## Lipids and polar metabolites in mouse induced pluripotent stem cells (HILIC, positive mode)

Induced pluripotent stem cells are made by reprogramming somatic cells, classically fibroblasts, with pluripotency transcription factors. The resulting cells closely resemble embryonic stem cells. Cold methanol–water extracts were profiled by hydrophilic interaction chromatography with positive-mode electrospray mass spectrometry.

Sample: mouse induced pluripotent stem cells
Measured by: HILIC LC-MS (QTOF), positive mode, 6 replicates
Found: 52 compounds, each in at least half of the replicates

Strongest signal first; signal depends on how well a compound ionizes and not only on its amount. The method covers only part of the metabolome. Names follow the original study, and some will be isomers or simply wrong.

| Metabolite | Seen in |
| --- | --- |
| PC 34:1 | 6/6 |
| PC 36:2 | 6/6 |
| PC 32:1 | 6/6 |
| PC 32:0 | 6/6 |
| SM 34:1 | 6/6 |
| PC 38:4 | 6/6 |
| PC 36:4 | 6/6 |
| PC 34:2 | 6/6 |
| PC 30:0 | 6/6 |
| PC 38:5 | 6/6 |
| PC 36:3 | 6/6 |
| PE P-36:4 | 6/6 |
| PE 38:4 | 6/6 |
| PE 36:2 | 6/6 |
| Taurine | 6/6 |
| Creatine | 6/6 |
| PC 38:3 | 6/6 |
| PC 38:6 | 6/6 |
| PC 40:7 | 6/6 |
| PE P-38:4 | 6/6 |
| PE 38:5 | 6/6 |
| PE 34:1 | 6/6 |
| PE P-38:6 | 6/6 |
| PC P-36:4 | 6/6 |
| PC 38:2 | 6/6 |
| LPC 18:0 | 6/6 |
| PE P-40:6 | 6/6 |
| Betaine | 6/6 |
| PE 40:7 | 6/6 |
| PE 36:4 | 6/6 |
| PC 32:2 | 6/6 |
| LPC 16:0 | 6/6 |
| SM 34:2 | 6/6 |
| PE 38:6 | 6/6 |
| PE P-34:1 | 6/6 |
| PE 34:2 | 6/6 |
| PE P-36:2 | 6/6 |
| PE 36:3 | 6/6 |
| LPC 18:1 | 6/6 |
| Carnitine | 6/6 |
| Sphingosine | 6/6 |
| SM 32:1 | 6/6 |
| PE 32:1 | 6/6 |
| PE P-34:2 | 6/6 |
| CAR 2:0 | 6/6 |
| SM 36:2 | 6/6 |
| Pantothenic acid | 6/6 |
| LPC 16:1 | 6/6 |
| Adenosine | 5/6 |
| LPE 18:1 | 6/6 |
| CAR 4:0 | 6/6 |
| LPC 14:0 | 6/6 |

Phosphatidylcholines dominate the signal, with PC 34:1 and PC 36:2 highest, followed by SM 34:1 and polyunsaturated species such as PC 38:4. Taurine and creatine are the main polar metabolites detected. Choline-containing lipids ionize well in positive mode, so signals are not comparable across classes.